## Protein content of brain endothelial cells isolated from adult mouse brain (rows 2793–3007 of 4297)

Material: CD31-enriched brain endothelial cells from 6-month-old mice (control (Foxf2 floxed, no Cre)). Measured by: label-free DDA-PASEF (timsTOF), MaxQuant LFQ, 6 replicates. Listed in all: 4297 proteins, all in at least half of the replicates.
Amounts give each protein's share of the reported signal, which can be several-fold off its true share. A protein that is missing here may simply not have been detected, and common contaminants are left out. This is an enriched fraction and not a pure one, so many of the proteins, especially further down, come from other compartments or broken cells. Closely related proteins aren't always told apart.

Retreg2 Reticulophagy regulator 2: 50 ppm
Adck1 AarF domain-containing protein kinase 1: 50 ppm
Gpt2 Alanine aminotransferase 2: 50 ppm
Yes1 Tyrosine-protein kinase Yes: 50 ppm
Ik Protein Red: 50 ppm
Camk2a Calcium/calmodulin-dependent protein kinase type II subunit alpha: 50 ppm
Adam17 Disintegrin and metalloproteinase domain-containing protein 17: 50 ppm
Map7 Ensconsin: 50 ppm
Insr Insulin receptor: 50 ppm
Trim3 Tripartite motif-containing protein 3: 50 ppm, found in 3 of 6
Sec24d SEC24 homolog D, COPII coat complex component: 50 ppm
Znf185 Zinc finger protein 185: 50 ppm
Tbrg4 FAST kinase domain-containing protein 4: 50 ppm
Dtd1 D-aminoacyl-tRNA deacylase 1: 50 ppm
Snta1 Alpha-1-syntrophin: 50 ppm
Ttll12 Tubulin--tyrosine ligase-like protein 12: 50 ppm
Serhl Serine hydrolase-like protein: 50 ppm
Nln Neurolysin, mitochondrial: 50 ppm
Arl2 ADP-ribosylation factor-like protein 2: 50 ppm
Gpx7 Glutathione peroxidase 7: 50 ppm
Smpd1 Sphingomyelin phosphodiesterase: 50 ppm
Jpt1 Jupiter microtubule associated homolog 1: 50 ppm
Gphn Gephyrin: 50 ppm
Ppp6r3 Serine/threonine-protein phosphatase 6 regulatory subunit 3: 50 ppm
Ppp1r12c Protein phosphatase 1 regulatory subunit 12C: 50 ppm
Sncb Beta-synuclein: 49 ppm, found in 5 of 6
Mfn1 Mitofusin-1: 49 ppm
Pacsin1 Protein kinase C and casein kinase substrate in neurons protein 1: 49 ppm
Itga5 Integrin alpha-5: 49 ppm
Echdc1 Ethylmalonyl-CoA decarboxylase: 49 ppm
Gmds GDP-mannose 4,6 dehydratase: 49 ppm
Rasa1 Ras GTPase-activating protein 1: 49 ppm
Sf3b4 Splicing factor 3B subunit 4: 49 ppm
Shroom4 Protein Shroom4: 49 ppm
Cars2 Probable cysteine--tRNA ligase, mitochondrial: 49 ppm
Fam234a Protein FAM234A: 49 ppm
Unc93b1 Protein unc-93 homolog B1: 49 ppm, found in 5 of 6
Clmn Calmin: 49 ppm
Mthfd1l Monofunctional C1-tetrahydrofolate synthase, mitochondrial: 49 ppm
Gtf2f1 General transcription factor IIF subunit 1: 49 ppm
Vps36 Vacuolar protein-sorting-associated protein 36: 49 ppm
Septin6 Septin-6: 49 ppm
Atg3 Ubiquitin-like-conjugating enzyme ATG3: 49 ppm
Grcc10 Protein C10: 49 ppm
Map2k2 Dual specificity mitogen-activated protein kinase kinase 2: 49 ppm
Slc1a4 Neutral amino acid transporter A: 49 ppm
Ago2 Protein argonaute-2: 49 ppm
Myo18b Myosin XVIIIb: 49 ppm, found in 5 of 6
Mcur1 Mitochondrial calcium uniporter regulator 1: 49 ppm
H1f10 H1 histone family, member X: 49 ppm
Spta1 Spectrin alpha chain, erythrocytic 1: 49 ppm, found in 5 of 6
Atxn10 Ataxin-10: 49 ppm
Serinc1 Serine incorporator 1: 49 ppm
Mrpl14 Large ribosomal subunit protein uL14m: 49 ppm
Galk2 N-acetylgalactosamine kinase: 48 ppm
Man2c1 Alpha-mannosidase 2C1: 48 ppm
Nop58 Nucleolar protein 58: 48 ppm
Supt16h FACT complex subunit SPT16: 48 ppm
Gjb6 Gap junction beta-6 protein: 48 ppm
Cbl E3 ubiquitin-protein ligase CBL: 48 ppm
Lclat1 Lysocardiolipin acyltransferase 1: 48 ppm
Nck1 SH2/SH3 adapter protein Nck1: 48 ppm
Bin2 Bridging integrator 2: 48 ppm
Trappc11 Trafficking protein particle complex subunit 11: 48 ppm
Dus3l tRNA-dihydrouridine(47) synthase [NAD(P)(+)]-like: 48 ppm
Cwc15 Spliceosome-associated protein CWC15 homolog: 48 ppm
Stag2 Cohesin subunit SA-2: 48 ppm
Dhodh Dihydroorotate dehydrogenase (quinone), mitochondrial: 48 ppm
Arhgap18 Rho GTPase-activating protein 18: 48 ppm
Mrc1 Macrophage mannose receptor 1: 48 ppm
Tmem115 Transmembrane protein 115: 48 ppm
Map4k2 Mitogen-activated protein kinase kinase kinase kinase 2: 48 ppm
Ppp4r2 Serine/threonine-protein phosphatase 4 regulatory subunit 2: 48 ppm
Dctn6 Dynactin subunit 6: 48 ppm
Sdf4 45 kDa calcium-binding protein: 48 ppm
Pnn Pinin: 48 ppm
Bmp2k BMP-2-inducible protein kinase: 48 ppm, found in 5 of 6
Snrpf Small nuclear ribonucleoprotein F: 48 ppm
Zfpl1 Zinc finger protein-like 1: 48 ppm
Pabpc4 Polyadenylate-binding protein: 48 ppm
Mipep Mitochondrial intermediate peptidase: 48 ppm
Smim26 Gene model 561, (NCBI): 48 ppm
Fuom Fucose mutarotase: 48 ppm
Snx18 Sorting nexin-18: 48 ppm
Arpin Arpin: 48 ppm
Inpp5k Inositol polyphosphate 5-phosphatase K: 48 ppm
Rabac1 Prenylated Rab acceptor protein 1: 48 ppm, found in 4 of 6
Trnt1 CCA tRNA nucleotidyltransferase 1, mitochondrial: 48 ppm
Fxyd5 FXYD domain-containing ion transport regulator 5: 48 ppm
Gpld1 Phosphatidylinositol-glycan-specific phospholipase D: 48 ppm
Akap8 A-kinase anchor protein 8: 47 ppm
Aup1 Lipid droplet-regulating VLDL assembly factor AUP1: 47 ppm
Tmed1 Transmembrane emp24 domain-containing protein 1: 47 ppm
Casp6 Caspase-6: 47 ppm
Bola2 BolA-like protein 2: 47 ppm
Flvcr2 Choline/ethanolamine transporter FLVCR2: 47 ppm
Sv2a Synaptic vesicle glycoprotein 2A: 47 ppm
Nup107 Nuclear pore complex protein Nup107: 47 ppm
S100a6 Protein S100-A6: 47 ppm
Prrc2c Protein PRRC2C: 47 ppm
Abca2 ATP-binding cassette sub-family A member 2: 47 ppm
Vac14 Protein VAC14 homolog: 47 ppm
Slc38a10 Solute carrier family 38 member 10: 47 ppm
Mrps27 Small ribosomal subunit protein mS27: 47 ppm
Elmo2 Engulfment and cell motility protein 2: 47 ppm
Ufc1 Ubiquitin-fold modifier-conjugating enzyme 1: 47 ppm
Acot11 Acyl-coenzyme A thioesterase 11: 47 ppm
Slc33a1 Acetyl-coenzyme A transporter 1: 47 ppm
Abhd11 sn-1-specific diacylglycerol lipase ABHD11: 47 ppm
Uchl3 Ubiquitin carboxyl-terminal hydrolase isozyme L3: 47 ppm
Msra Mitochondrial peptide methionine sulfoxide reductase: 47 ppm
Ppfibp2 Liprin-beta-2: 47 ppm
Cdh2 Cadherin-2: 47 ppm
Tmed3 Transmembrane emp24 domain-containing protein 3: 47 ppm
Fxr1 RNA-binding protein FXR1: 47 ppm
Tmod1 Tropomodulin-1: 47 ppm, found in 5 of 6
Cdc26 Anaphase-promoting complex subunit CDC26: 47 ppm
Nrgn Neurogranin: 47 ppm
Edf1 Endothelial differentiation-related factor 1: 47 ppm
Pfdn4 Prefoldin subunit 4: 46 ppm, found in 5 of 6
Anks1a Ankyrin repeat and SAM domain-containing protein 1A: 46 ppm
Bpgm Bisphosphoglycerate mutase: 46 ppm
Cap2 Adenylyl cyclase-associated protein 2: 46 ppm
Fut8 Alpha-(1,6)-fucosyltransferase: 46 ppm
H2bu2/H2bc26/H2bc21 H2B.U histone 2: 46 ppm, found in 4 of 6
Nudt5 ADP-sugar pyrophosphatase: 46 ppm
Tapt1 Transmembrane anterior posterior transformation protein 1: 46 ppm
Slc25a35 Solute carrier family 25 member 35: 46 ppm
Neb Nebulin: 46 ppm, found in 3 of 6
Q9D7E4 UPF0449 protein C19orf25 homolog: 46 ppm
Ehhadh Peroxisomal bifunctional enzyme: 46 ppm
Ebag9 Receptor-binding cancer antigen expressed on SiSo cells: 46 ppm, found in 4 of 6
Atp6v1g2 V-type proton ATPase subunit G 2: 46 ppm, found in 5 of 6
Itgam Integrin alpha-M: 46 ppm
Ufd1 Ubiquitin recognition factor in ER-associated degradation protein 1: 46 ppm
Itgb8 Integrin beta-8: 46 ppm
Fam3c Protein FAM3C: 46 ppm
Acox3 Peroxisomal acyl-coenzyme A oxidase 3: 46 ppm
Uchl5 Ubiquitin carboxyl-terminal hydrolase isozyme L5: 46 ppm
Fyco1 FYVE and coiled-coil domain-containing protein 1: 46 ppm
Kcne2 Potassium voltage-gated channel subfamily E member 2: 46 ppm
Chd4 Chromodomain-helicase-DNA-binding protein 4: 46 ppm
Rnf7 RING-box protein 2: 46 ppm
Ide Insulin-degrading enzyme: 46 ppm
Gmppa Mannose-1-phosphate guanylyltransferase regulatory subunit alpha: 46 ppm
Vps4b Vacuolar protein sorting-associated protein 4B: 46 ppm
Rbm17 Splicing factor 45: 46 ppm, found in 3 of 6
Ptpmt1 Phosphatidylglycerophosphatase and protein-tyrosine phosphatase 1: 46 ppm
Cox7a2l Cytochrome c oxidase subunit 7A2-like, mitochondrial: 46 ppm
Sdcbp Syntenin-1: 46 ppm
Arl6 ADP-ribosylation factor-like protein 6: 46 ppm
Cul2 Cullin-2: 46 ppm
Hfe Hereditary hemochromatosis protein homolog: 45 ppm
Rabgap1 Rab GTPase-activating protein 1: 45 ppm
Map2k4 Dual specificity mitogen-activated protein kinase kinase 4: 45 ppm
Snw1 SNW domain-containing protein 1: 45 ppm
Tcof1 Treacle protein: 45 ppm
Tmem209 Transmembrane protein 209: 45 ppm
Maip1 m-AAA protease-interacting protein 1, mitochondrial: 45 ppm
Pdk1 [Pyruvate dehydrogenase (acetyl-transferring)] kinase isozyme 1, mitochondrial: 45 ppm
Paip1 Polyadenylate-binding protein-interacting protein 1: 45 ppm
Sh3glb2 Endophilin-B2: 45 ppm
Rp2 Protein XRP2: 45 ppm
B3gat3 Galactosylgalactosylxylosylprotein 3-beta-glucuronosyltransferase 3: 45 ppm
Gosr1 Golgi SNAP receptor complex member 1: 45 ppm
Aspscr1 Tether containing UBX domain for GLUT4: 45 ppm
Ppp2r5c Serine/threonine-protein phosphatase 2A 56 kDa regulatory subunit gamma isoform: 45 ppm
Prpf3 U4/U6 small nuclear ribonucleoprotein Prp3: 45 ppm
Alg14 UDP-N-acetylglucosamine transferase subunit ALG14: 45 ppm
Map1a Microtubule-associated protein 1A: 45 ppm
Ppil1 Peptidyl-prolyl cis-trans isomerase-like 1: 45 ppm
Tceal3 Transcription elongation factor A protein-like 3: 45 ppm
Elp1 Elongator complex protein 1: 45 ppm
Arhgef12 Rho guanine nucleotide exchange factor 12: 45 ppm
Fbxo22 F-box only protein 22: 45 ppm
Selenop Selenoprotein P: 45 ppm
Phldb1 Pleckstrin homology-like domain family B member 1: 45 ppm, found in 4 of 6
Rsl1d1 Ribosomal L1 domain-containing protein 1: 45 ppm
Gbp5 Guanylate-binding protein 5: 45 ppm
Sap18 Histone deacetylase complex subunit SAP18: 45 ppm
Ubxn7 UBX domain-containing protein 7: 45 ppm
Pgap1 GPI inositol-deacylase: 44 ppm
Ube4a Ubiquitin conjugation factor E4 A: 44 ppm
Stag1 Cohesin subunit SA-1: 44 ppm
Tmem14c Transmembrane protein 14C: 44 ppm, found in 5 of 6
Arfrp1 ADP-ribosylation factor-related protein 1: 44 ppm, found in 5 of 6
Spryd7 SPRY domain-containing protein 7: 44 ppm
Pym1 Partner of Y14 and mago: 44 ppm, found in 5 of 6
Grm3 Metabotropic glutamate receptor 3: 44 ppm
Akr1c14 3-alpha-hydroxysteroid dehydrogenase type 1: 44 ppm, found in 5 of 6
Clpx ATP-dependent clpX-like chaperone, mitochondrial: 44 ppm
Tmppe Transmembrane protein with metallophosphoesterase domain: 44 ppm
Rragc/Rragd Ras-related GTP-binding protein C: 44 ppm
Txndc15 Thioredoxin domain-containing protein 15: 44 ppm
Galnt1 Polypeptide N-acetylgalactosaminyltransferase 1: 44 ppm
Tmtc3 Protein O-mannosyl-transferase TMTC3: 44 ppm
Mfrp Membrane frizzled-related protein: 44 ppm
Fadd FAS-associated death domain protein: 44 ppm, found in 4 of 6
Cpsf7 Cleavage and polyadenylation specificity factor subunit 7: 44 ppm
Dclk1 Serine/threonine-protein kinase DCLK1: 44 ppm
Ldb3 LIM domain-binding protein 3: 44 ppm
Coa7 Cytochrome c oxidase assembly factor 7: 44 ppm
Ptgfrn Prostaglandin F2 receptor negative regulator: 44 ppm
Tmem160 Transmembrane protein 160: 44 ppm
Plxnb1 Plexin-B1: 44 ppm
Tbc1d4 TBC1 domain family member 4: 44 ppm
Ube3a Ubiquitin-protein ligase E3A: 44 ppm
Camk2b Calcium/calmodulin-dependent protein kinase type II subunit beta: 44 ppm, found in 5 of 6
Ddx19a ATP-dependent RNA helicase DDX19A: 44 ppm, found in 5 of 6
Erc1 ELKS/Rab6-interacting/CAST family member 1: 43 ppm
Gripap1 GRIP1-associated protein 1: 43 ppm
Erg28 Ergosterol biosynthetic protein 28 homolog: 43 ppm
Mrpl45 Large ribosomal subunit protein mL45: 43 ppm
C2cd2l Phospholipid transfer protein C2CD2L: 43 ppm
Gatb Glutamyl-tRNA(Gln) amidotransferase subunit B, mitochondrial: 43 ppm